**PA2044 Cysteine protease in Pseudomonas aeruginosa**

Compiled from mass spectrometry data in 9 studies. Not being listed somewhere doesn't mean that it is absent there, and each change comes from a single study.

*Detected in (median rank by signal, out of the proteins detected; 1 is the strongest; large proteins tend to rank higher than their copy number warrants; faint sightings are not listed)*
  cultured cells (Pseudomonas aeruginosa with Pseudomonas phage WCHPA-P1); rank 450 of 3400 (1 study)
  cultured cells (Pseudomonas aeruginosa with Pseudomonas phage phiKZ); rank 430 of 3000 (2 studies, 380 to 480)
  cultured cells; rank 650 of 3300 (7 studies, 400 to 1300)
  intracellular in epithelial cells (Pseudomonas aeruginosa with Homo sapiens); rank 1100 of 4200 (1 study)

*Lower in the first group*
  aztreonam (4 h) vs untreated 4 h control [Pseudomonas aeruginosa clinical isolate LESB58 grown in cation-adjusted Mueller-Hinton broth]: 4.1× (n=4)
  carbenicillin (4 h) vs untreated 4 h control [Pseudomonas aeruginosa clinical isolate LESB58 grown in cation-adjusted Mueller-Hinton broth]: 2× (n=4)
  piperacillin (4 h) vs untreated 4 h control [Pseudomonas aeruginosa clinical isolate LESB58 grown in cation-adjusted Mueller-Hinton broth]: 4.2× (n=4)